Title: Syntaxin-binding protein 1 (stxbp1b) in Danio rerio

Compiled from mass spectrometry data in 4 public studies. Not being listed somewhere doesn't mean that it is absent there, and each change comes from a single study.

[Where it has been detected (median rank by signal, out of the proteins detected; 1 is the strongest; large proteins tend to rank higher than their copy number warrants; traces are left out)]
tectum and habenula [no. 120 of 720 (1 study)]
telencephalon [no. 150 of 700 (1 study)]
medulla oblongata [no. 190 of 580 (1 study)]
eye [no. 440 of 2700 (1 study)]
larva [no. 1700 of 6000 (1 study)]
embryo [no. 2900 of 7700 (1 study)]

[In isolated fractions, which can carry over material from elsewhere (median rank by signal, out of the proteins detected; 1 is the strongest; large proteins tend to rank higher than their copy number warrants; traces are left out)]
retina photoreceptors, outer segments [no. 300 of 1000 (1 study)]